Vps52 – Vacuolar protein sorting-associated protein 52 homolog in Rattus norvegicus [O55166]

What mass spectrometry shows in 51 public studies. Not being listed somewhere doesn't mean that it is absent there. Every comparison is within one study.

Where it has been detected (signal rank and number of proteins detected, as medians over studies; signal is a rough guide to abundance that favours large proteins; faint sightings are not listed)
* medial prefrontal cortex  no. 520 of 4500 (1 study)
* spinal cord  no. 1100 of 6200 (3 studies, 600 to 2600)
* nucleus accumbens  no. 1200 of 5900 (2 studies, 610 to 1800)
* lateral septum  no. 1100 of 3800 (1 study)
* NR8383 cells  no. 1400 of 6000 (1 study)
* INS-1 832/13 cells  no. 1100 of 3200 (1 study)
* PC12 cells  no. 1100 of 2900 (2 studies, 820 to 1400)
* hippocampus  no. 1500 of 4600 (8 studies, middle half 1200 to 2100)
* cortical neurons  no. 1400 of 3300 (2 studies, 1200 to 1600)
* oligodendrocyte precursor cells  no. 1500 of 3400 (1 study)
* brain  no. 1400 of 2800 (7 studies, 330 to 1800)
* cerebellum molecular layer  no. 2000 of 5100 (1 study)
* medial amygdala  no. 1900 of 4500 (1 study)
* frontal cortex  no. 2200 of 5800 (2 studies, 1600 to 2700)
* cerebellar white matter  no. 2000 of 4900 (1 study)
* INS-1 cells  no. 2200 of 5000 (1 study)
* neocortex  no. 1800 of 3300 (1 study)
* Sertoli cells  no. 2100 of 4400 (1 study)
* INS-1E cells  no. 3300 of 10000 (1 study)
* cerebral cortex  no. 2000 of 3900 (1 study)
* heart primordium  no. 2800 of 7200 (1 study)
* neurointermediate lobe of pituitary  no. 2800 of 7400 (2 studies, 2500 to 3200)
* kidney  no. 2900 of 7300 (3 studies, 1800 to 4300)
* primitive heart tube  no. 3000 of 7100 (1 study)
* cultured neuronal cells  no. 3000 of 6300 (1 study)
* liver  no. 2400 of 4100 (3 studies, 1700 to 4000)
* trigeminal ganglion  no. 2800 of 4800 (1 study)
* heart  no. 3300 of 6500 (2 studies, 3300 to 3400)
* prostate  no. 2600 of 3900 (1 study)
* spermatocytes  no. 2800 of 4300 (1 study)
* spermatids  no. 2800 of 4200 (1 study)
* glomerulus  no. 3400 of 6200 (1 study)
* kidney tubules  no. 3400 of 5900 (1 study)
* right ventricle  no. 3600 of 5300 (1 study)
* left atrium  no. 3800 of 5600 (1 study)
* bone marrow mesenchymal stromal cells  no. 4800 of 7300 (1 study)

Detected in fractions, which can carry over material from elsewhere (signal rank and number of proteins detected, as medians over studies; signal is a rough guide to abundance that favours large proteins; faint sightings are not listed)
* cultured neurons, membranes  no. 570 of 2300 (1 study)
* brain, synaptic vesicles  no. 750 of 3200 (1 study)
* INS-1E cells, cytoplasm  no. 1600 of 6800 (1 study)
* frontal cortex, synaptosomes  no. 1700 of 6700 (1 study)

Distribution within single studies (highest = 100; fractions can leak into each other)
* fractions of INS-1E cells: cytoplasm 100, whole 34, membranes 18, nucleus 9

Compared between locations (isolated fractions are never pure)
* synaptic vesicle fraction vs synaptosome fraction, in Rattus norvegicus brain: 8.5x lower (n=3)
* cytoplasm vs total lysate, in Rattus norvegicus INS-1E cells: 2.1x higher (n=3)
* membrane fraction vs total lysate, in Rattus norvegicus INS-1E cells: 2.2x lower (n=3)
* nucleus vs total lysate, in Rattus norvegicus INS-1E cells: 4.1x lower (n=3)